**Phosphatidylcholine and phosphatidylinositol species in skin of wild-type male mice**

Skin from 6-week-old male C57BL/6J mice was homogenized, and its phospholipids were extracted and measured by targeted LC-MS/MS in negative ion mode. The measured set consists of phosphatidylcholine (PC) and phosphatidylinositol (PI) species, with emphasis on those carrying products of stearoyl-CoA desaturase 1 (SCD1). SCD1 is highly expressed in skin, notably in sebaceous glands.

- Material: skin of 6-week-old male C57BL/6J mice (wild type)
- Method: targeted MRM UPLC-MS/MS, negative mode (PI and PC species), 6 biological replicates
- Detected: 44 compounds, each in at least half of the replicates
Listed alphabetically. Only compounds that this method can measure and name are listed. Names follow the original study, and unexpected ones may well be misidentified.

PC 14:0_16:0; PC 16:0_16:0; PC 16:0_16:1; PC 16:0_18:1; PC 16:0_18:2; PC 16:0_20:3; PC 16:0_20:4; PC 16:0_22:4; PC 16:0_22:5; PC 16:0_22:6; PC 16:1_18:1; PC 16:1_20:4; PC 18:0_18:1; PC 18:0_18:2; PC 18:0_20:3; PC 18:0_20:4; PC 18:0_22:4; PC 18:0_22:5; PC 18:0_22:6; PC 18:1_18:1; PC 18:1_18:2; PC 18:1_20:3; PC 18:1_20:4; PC 18:1_22:4; PC 18:1_22:5; PC 18:1_22:6; PI 16:0_16:0.
PI 16:0_18:1; PI 16:0_18:2; PI 16:0_20:3; PI 16:0_20:4; PI 16:1_18:1; PI 18:0_18:1; PI 18:0_18:2; PI 18:0_20:3; PI 18:0_20:4; PI 18:0_22:4; PI 18:0_22:5; PI 18:0_22:6; PI 18:1_18:1; PI 18:1_18:2; PI 18:1_20:3; PI 18:1_20:4; PI 18:1_22:4.

Whole skin mixes epidermis, dermis, hair follicles, sebaceous glands and subcutaneous tissue, so the profile reflects all of these.